PF3D7_0727100 Uncharacterized protein, Plasmodium falciparum

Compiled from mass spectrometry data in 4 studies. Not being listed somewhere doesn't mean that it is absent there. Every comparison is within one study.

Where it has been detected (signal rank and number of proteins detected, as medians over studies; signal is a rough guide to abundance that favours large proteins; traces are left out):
- gametocytes  #2700 of 4300 (1 study)
- cultured cells  #2700 of 3900 (2 studies, 2500 to 2800)
- asexual blood stage (Plasmodium falciparum with Homo sapiens)  #3800 of 5900 (1 study)

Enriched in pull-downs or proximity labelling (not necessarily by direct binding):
- rapalog-induced miniTurbo recruitment to PfVAP vs no rapalog — streptavidin pull-downs from Plasmodium falciparum 3D7 blood-stage parasites expressing 2xFKBP-PfVAP and FRB-miniTurbo — 2.1-fold (n=3)